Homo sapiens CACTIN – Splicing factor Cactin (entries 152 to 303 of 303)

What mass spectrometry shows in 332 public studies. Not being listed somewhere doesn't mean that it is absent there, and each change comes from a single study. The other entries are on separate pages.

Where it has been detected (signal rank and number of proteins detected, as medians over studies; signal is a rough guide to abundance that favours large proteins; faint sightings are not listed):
urothelial cells (Homo sapiens with BK polyomavirus)  rank 4500 of 7500 (1 study)
osteosarcoma cells  rank 4400 of 7100 (1 study)
BT-474 cells  rank 3900 of 5600 (3 studies, 2800 to 6900)
LNCaP cells  rank 4500 of 7600 (2 studies, 4200 to 4800)
LNCaP AI cells  rank 4300 of 6700 (1 study)
urothelial cells  rank 4500 of 7500 (1 study)
peripheral blood mononuclear cells  rank 4000 of 5900 (1 study)
SW480 cells  rank 4400 of 7200 (4 studies, 3400 to 4800)
MDA-MB-468 cells  rank 5500 of 11000 (1 study)
Ishikawa cells  rank 4400 of 6800 (1 study)
proximal tubular epithelial cells  rank 4200 of 6400 (1 study)
HMy2.C1R cells  rank 4700 of 7700 (1 study)
LPS141 cells  rank 4300 of 6600 (1 study)
Huh7 cells (Homo sapiens with MERS coronavirus)  rank 4400 of 6900 (1 study)
GP2d cells  rank 4200 of 6200 (1 study)
DAOY cells  rank 4500 of 7000 (1 study)
HT-1080 cells  rank 5000 of 8500 (2 studies, 4800 to 5100)
CD34+ hematopoietic stem/progenitor cells  rank 4500 of 7000 (1 study)
bone marrow mesenchymal stem cells  rank 4600 of 7100 (1 study)
22Rv1 cells  rank 4700 of 7300 (1 study)
HMC3 cells  rank 4900 of 8100 (2 studies, 4700 to 5100)
HepG2 cells  rank 4800 of 7800 (10 studies, middle half 4400 to 5000)
BT-20 cells  rank 5000 of 8100 (1 study)
renal proximal tubular epithelial cells  rank 4800 of 7500 (1 study)
BLM cells  rank 4900 of 7700 (1 study)
PC-3 cells  rank 4800 of 7600 (3 studies, 4800 to 5300)
A2780 cells  rank 4800 of 7300 (1 study)
LM2 cells  rank 4800 of 7400 (1 study)
embryoid bodies  rank 4700 of 7200 (1 study)
Flp-In 293 cells  rank 4900 of 7700 (1 study)
renal proximal tubular epithelial cells (Homo sapiens with BK polyomavirus)  rank 4800 of 7500 (1 study)
prostate cancer cells  rank 5500 of 9600 (1 study)
umbilical vein endothelial cells  rank 4500 of 6500 (1 study)
fibroblasts (Homo sapiens with Murine respirovirus)  rank 4800 of 7300 (1 study)
GAMG cells  rank 4700 of 7000 (2 studies, 4400 to 5000)
liver sinusoidal endothelial cells  rank 4700 of 6800 (1 study)
iPSC-derived cardiac cells  rank 4700 of 6800 (1 study)
OVCAR-8 cells  rank 4600 of 6600 (1 study)
iPSC-derived cardiomyocytes  rank 6000 of 11000 (1 study)
HUVEC  rank 4900 of 7500 (2 studies, 3900 to 5900)
iPSC-derived neural cells  rank 5200 of 8300 (1 study)
H441 cells  rank 5000 of 7600 (1 study)
fibroblasts  rank 4900 of 7300 (3 studies, 3300 to 5000)
MV4-11 cells  rank 4900 of 7400 (3 studies, 2700 to 6000)
SEM cells  rank 5200 of 8100 (1 study)
KM12C cells  rank 4700 of 6800 (1 study)
MAST109 cells  rank 5400 of 8700 (1 study)
iPSC-derived astrocytes (Homo sapiens with JC polyomavirus)  rank 5100 of 7600 (1 study)
foreskin fibroblasts  rank 5000 of 7200 (1 study)
glioblastoma cells  rank 5000 of 7200 (1 study)
gastric cancer cell lines  rank 5200 of 7500 (1 study)
Merkel cell carcinoma xenograft tumor (Homo sapiens with Mus musculus)  rank 6300 of 11000 (1 study)
Mast97 cells  rank 5700 of 8700 (1 study)
SW1463 cells  rank 5600 of 8600 (1 study)
SK-MEL-2 cells  rank 5500 of 8000 (1 study)
mobilized peripheral blood CD34+ cells  rank 5700 of 8300 (1 study)
trophectoderm-like cells  rank 5800 of 8600 (1 study)
kidney endothelial cells  rank 5800 of 8500 (1 study)
lung endothelial cells  rank 5900 of 8500 (1 study)
lung  rank 6400 of 9800 (2 studies, 6000 to 6800)
aortic endothelial cells  rank 6000 of 8600 (1 study)
PSN1 cells  rank 6100 of 8900 (1 study)
NCI-H660 cells  rank 6300 of 9500 (1 study)
lymphoma cell lines  rank 6300 of 9100 (1 study)

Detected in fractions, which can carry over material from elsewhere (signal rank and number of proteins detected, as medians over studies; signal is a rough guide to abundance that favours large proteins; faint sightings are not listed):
RPE1 cells, chromatin  rank 660 of 4600 (1 study)
plasma cells, cell surface  rank 900 of 3500 (1 study)
HEK293F cells, nucleus  rank 1200 of 5100 (1 study)

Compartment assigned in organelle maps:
nucleus  U2OS cells, NCI-H1568 cells, NCI-H1975 cells, NCI-H2009 cells, Flp-In 293 cells, HEK293 cells, CFBE41o- cells

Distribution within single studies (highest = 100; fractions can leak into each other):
HT-29 cells 100, induced pluripotent stem cells 76, RKO cells 55
KYSE-270 cells 100, SU.86.86 cells 74, COR-L24 cells 39, TT cells 33
HCT116 cells 100, HEK293T cells 76, RPE1 cells 53, U2OS cells 50
Jurkat cells 100, NCI-H1975 cells 80, LPS141 cells 75, NCI-H2030 cells 63, down to SK-MEL-2 cells 37
MIA PaCa-2 cells 100, HPAC cells 57, PANC-1 cells 54, SW1990 cells 50, down to AsPC-1 cells 22
fractions of neural stem cells: nucleus 100, whole 38, cytosol 35
fractions of HEK293T cells: whole 100, microsomes 98, REEP5-positive ER membrane vesicles 37
fractions of HEK293T cells: microsomes 100, whole 74, SEC61b-positive ER membrane vesicles 34

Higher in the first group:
SARS-CoV-2 infection vs mock — primary human brain astrocytes cultured from healthy cortical tissue — 1.5x (n=3)
iPSC 201B7 vs parental dermal fibroblasts — human induced pluripotent stem cells 201B7 vs human dermal fibroblasts HDF1388 in culture — 1.7x (n=3)
SW620 vs SW480 cells — human SW620 colorectal adenocarcinoma cells vs human SW480 colorectal adenocarcinoma cells — 1.4x (n=3)
TBXT-inhibiting DARPin D4 vs control DARPin E3_5, both with non-targeting sgRNA — human UM-Chor1 chordoma cells expressing Cas9 — 1.7x (n=3)
TBXT-inhibiting DARPin D4 vs control DARPin E3_5, both with IGFBP3 knockout — human UM-Chor1 chordoma cells expressing Cas9 — 1.6x (n=3)

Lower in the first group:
TGS1 knockdown vs control shRNA — human acute myeloid leukaemia cells — 1.5x (n=3)
cortical organoids (IDMA medium) vs undifferentiated iPSCs — 10-week cortical organoids differentiated from human induced pluripotent stem cells vs human induced pluripotent stem cells (UCLiOO017-A-1 line) — quantified only in iPSC (n=3)
HA-tagged Orf9b expression vs mock, in TOM70 knockdown cells — human HEK293 cells grown on galactose medium — quantified only in KD mock (n=4)
cysteine-free medium vs complete medium (24 h) — human HEK293T cells — 2x (n=4)
14 days on 2D polystyrene vs day 0 — CD34-positive hematopoietic stem cells from mobilized peripheral blood of healthy donors, expanded in vitro — 3.1x (n=4)
14 days on 3D PDMS scaffolds vs day 0 — CD34-positive hematopoietic stem cells from mobilized peripheral blood of healthy donors, expanded in vitro — 4.1x (n=4)
Ngn2-induced neurons (18 days) vs hiPSCs — human hiPSC-derived Ngn2-induced neurons vs human hiPSCs — 2.9x (n=2)
day 8 vs day 0 of neuronal differentiation — H9 human embryonic stem cells differentiating into induced neurons by NGN2 induction — 1.8x (n=2)
day 10 vs day 0 of neuronal differentiation — H9 human embryonic stem cells differentiating into induced neurons by NGN2 induction — 1.9x (n=2)
day 7 of neuronal induction vs undifferentiated iPSCs — human iPSC-derived cells carrying doxycycline-inducible NGN2, cultured feeder-free — 2.3x (n=3)
day 14 of neuronal induction vs undifferentiated iPSCs — human iPSC-derived cells carrying doxycycline-inducible NGN2, cultured feeder-free — 2.7x (n=3)
day 60 vs day 5 of maturation, cTnC D65A mutant — human iPSC-derived cardiomyocytes — 31x (n=3)
day 10 of neuronal differentiation vs undifferentiated iPSCs — human KOLF2.1J iPSCs differentiated into neurons in culture — 1.8x (n=5)
day 14 of neuronal differentiation vs undifferentiated iPSCs — human KOLF2.1J iPSCs differentiated into neurons in culture — 2x (n=5)
day 21 of neuronal differentiation vs undifferentiated iPSCs — human KOLF2.1J iPSCs differentiated into neurons in culture — 2x (n=5)
day 28 of neuronal differentiation vs undifferentiated iPSCs — human KOLF2.1J iPSCs differentiated into neurons in culture — 2.3x (n=5)
day 21 of differentiation vs day 0 iPSCs — human Ff-I01 iPSCs differentiated into hepatocyte-like cells in 2D culture — 2x (n=3)
day 15 of differentiation vs day 0, wild type — human LUHMES cells differentiated towards neurons in culture — 1.8x (n=3)
palbociclib (7 days) vs DMSO, in serum-containing medium — human MDA-MB-231 breast cancer cells — 1.7x (n=2)
palbociclib (7 days) vs DMSO, serum-free medium for the last 24 h — human MDA-MB-231 breast cancer cells — 1.5x (n=3)
PC3 prostate cancer cells vs benign RWPE-1 cells, both in MEM — human PC3 prostate cancer cells vs human RWPE-1 benign prostate epithelial cells — 2.4x (n=3)
day 8 vs day 0 of neuronal induction, 2D culture — human ReNcell neural stem cells differentiated into neurons — 1.8x (n=2)
day 18 vs day 0 of neuronal induction, 2D culture — human ReNcell neural stem cells differentiated into neurons — 1.8x (n=2)
day 3 vs day 0 of neuronal induction, 3D culture — human ReNcell neural stem cells differentiated into neurons — 1.5x (n=2)
day 8 vs day 0 of neuronal induction, 3D culture — human ReNcell neural stem cells differentiated into neurons — 1.6x (n=2)
day 18 vs day 0 of neuronal induction, 3D culture — human ReNcell neural stem cells differentiated into neurons — 2x (n=2)
H2O2 (20 min) vs untreated — chromatin fraction of human U2OS cells — 1.6x (n=4)

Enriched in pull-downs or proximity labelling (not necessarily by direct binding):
BirA*-TLK2 pull-down vs BirA* alone — streptavidin pull-downs of biotinylated proteins from human AD-293 cells transiently expressing BirA* fusions, grown with biotin — 10x (n=9)
RP11-433J24.5 microprotein pull-down vs FLAG control — anti-FLAG pull-downs from human cells expressing FLAG-tagged constructs — 2.1x (n=3)
XIST RNA FISH+ labeling vs control — streptavidin pull-downs of biotinylated proteins from fixed human cultured cells — 2.2x (n=3)
BirA*-ARGLU1 pull-down vs BirA* alone, both vehicle-treated — BioID streptavidin pull-downs of BirA*-ARGLU1 from human Flp-In T-REx 293 cells vs streptavidin pull-downs of BirA* control from human Flp-In T-REx 293 cells — 400x (n=2)
RPN11-biotin pull-down vs untagged wild-type control, not crosslinked — streptavidin pull-downs from human HCT116 cells — quantified only in RPN11 bait (n=2)
nsp1-BioID2 pull-down vs BioID2-HA control pull-down — streptavidin pull-downs of biotinylated proteins from human HEK293 cells expressing BioID2 fusions — quantified only in nsp1-BioID2 (n=2)
full-length RNPS1-TurboID vs NLS-TurboID control — streptavidin pull-downs of biotinylated proteins from human HEK293 Flp-In T-REx cells expressing FLAG-TurboID constructs — quantified only in RNPS1 full-length (n=4)
full-length RNPS1-UltraID vs NLS-UltraID control — streptavidin pull-downs of biotinylated proteins from human HEK293 Flp-In T-REx cells expressing Myc-UltraID constructs — quantified only in RNPS1 full-length (n=4)
EHMT2-BirA*Flag pull-down vs BirA*Flag alone — streptavidin pull-downs from human HEK293 cells — 7.5x (n=3)
BirA*Flag-tLT330 pull-down vs BirA*Flag alone — streptavidin pull-downs from human HEK293 cells — 5.7x (n=3)
tLT330-BirA*Flag pull-down vs BirA*Flag alone — streptavidin pull-downs from human HEK293 cells — 5.6x (n=3)
AMP-Rlig1 pull-down vs bead control, unstressed cells — pull-downs with recombinant AMP-Rlig1 from lysates of human HEK293 Rlig1-knockout cells vs pull-downs with beads alone from lysates of human HEK293 Rlig1-knockout cells — 10x (n=3)
K57A-Rlig1 pull-down vs bead control, unstressed cells — pull-downs with recombinant K57A-Rlig1 from lysates of human HEK293 Rlig1-knockout cells vs pull-downs with beads alone from lysates of human HEK293 Rlig1-knockout cells — 7.3x (n=3)
AMP-Rlig1 pull-down vs bead control, menadione-treated cells — pull-downs with recombinant AMP-Rlig1 from lysates of human HEK293 Rlig1-knockout cells vs pull-downs with beads alone from lysates of human HEK293 Rlig1-knockout cells — quantified only in AMP-Rlig1 (n=3)
K57A-Rlig1 pull-down vs bead control, menadione-treated cells — pull-downs with recombinant K57A-Rlig1 from lysates of human HEK293 Rlig1-knockout cells vs pull-downs with beads alone from lysates of human HEK293 Rlig1-knockout cells — quantified only in K57A-Rlig1 (n=3)
wild-type eGFP-FUS co-IP vs FLAG-eGFP control co-IP — anti-GFP co-IPs from human HEK293T cells expressing eGFP-tagged proteins — quantified only in WT FUS (n=3)
BirA*-CoREST1 pull-down vs BirA*-NLS — streptavidin pull-downs from human HEK293T cells transiently expressing BirA* fusion proteins — 2.1x (n=3)
N-terminal BirA-PAX3-FOXO1 proximity labelling vs BirA alone — streptavidin pull-downs of biotinylated proteins from human HEK293T cells — 3.3x (n=4)
organic solvent extraction followed by Ti4+-IMAC capture vs total cell lysate — human 293T cells — 28x (n=3)
TRMT112-BirA* pull-down vs BirA* alone — BioID streptavidin pull-downs from human HEK293T cells — 2.7x (n=5)
TRMT112-BirA* pull-down vs eGFP-BirA* — BioID streptavidin pull-downs from human HEK293T cells — 3.9x (n=5)
VPS72 antibody IP vs GFP antibody IP — native mononucleosome chromatin immunoprecipitates from human HEK293T cells — quantified only in VPS72 IP (n=2)
GFP-WDFY2 pull-down vs GFP alone — GFP-Trap pull-downs from human hTERT-RPE1 cells stably expressing GFP-WDFY2 vs GFP-Trap pull-downs from human hTERT-RPE1 cells stably expressing GFP — 4x (n=3)
probe BG135 pull-down vs control beads — streptavidin bead pull-downs from lysate of human INA-6 myeloma cells — quantified only in probe BG135 (n=3)
anti-DCAF1 pull-down vs IgG pull-down, VPR08 (150)-treated cells — immunoprecipitates from human JJN3 myeloma cells — 3.4x (n=3)
anti-DCAF1 pull-down vs IgG pull-down, VPR08 (300)-treated cells — immunoprecipitates from human JJN3 myeloma cells — 2.7x (n=3)
SRSF7-GFP pull-down vs GFP alone, both with DMSO-free untreated cells — anti-GFP pull-downs from human MDA-MB-231 cells expressing SRSF7-GFP vs anti-GFP pull-downs from human MDA-MB-231 cells expressing GFP — 11x (n=4)
poly(I:C) vs poly(C) — nucleic acid affinity pull-downs from lysates of human THP-1 cells — 5.5x (n=4)
NS5 BioID vs negative control — BioID proximity-labelled proteins from human T-REx HEK293 cells — 4.9x (n=4)

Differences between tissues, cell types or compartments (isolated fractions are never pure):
nucleus vs cytosol, resting cells — Homo sapiens CD4+ T cells — 3.2x higher (n=3)
nuclear vs cytoplasmic fraction, mock-infected — Homo sapiens foreskin fibroblasts — 5.4x higher (n=3)
nuclear fraction vs cytoplasmic fraction — Homo sapiens HEK293F cells — 18x higher (n=4)
microsomes vs cell lysate — human HEK293T cells expressing cleavable epitope-tagged SEC61b — 1.3x higher (n=3)
HT-29 cells vs iPSCs — Homo sapiens — 1.3x higher (n=3)
nucleus vs whole cell input — human neural stem cells — 2.5x higher (n=4)
nucleus vs cytosol — human neural stem cells — 2.8x higher (n=4)
RKO cells vs iPSCs — Homo sapiens — 1.4x lower (n=3)

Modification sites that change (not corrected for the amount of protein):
S21 phosphorylation (Q8WUQ7): 4 days vs 0 min of differentiation — human pluripotent stem cells differentiating into cerebral organoids — 3.3x lower (n=4)
S21 phosphorylation (Q8WUQ7): 8 days vs 0 min of differentiation — human pluripotent stem cells differentiating into cerebral organoids — 5.6x lower (n=4)
S489 phosphorylation (Q8WUQ7): cisplatin for 24 h vs untreated, V5-CT45 cells — human OVCAR5 ovarian cancer cells — 2.2x lower (n=4)
S489 phosphorylation (Q8WUQ7): okadaic acid vs untreated — human retinal pigment epithelial cells — 1.9x lower (n=3)
S489 phosphorylation (Q8WUQ7): additional 10% serum (10 min) vs untreated — human SU-DHL-4 cells — 2.3x lower (n=4)
T162 phosphorylation (Q8WUQ7): copanlisib (24 h) vs vehicle control (24 h) — human pancreatic ductal adenocarcinoma cells — 2.7x lower (n=3)
T162 phosphorylation (Q8WUQ7): copanlisib plus subasumstat (24 h) vs vehicle control (24 h) — human pancreatic ductal adenocarcinoma cells — 2.6x lower (n=3)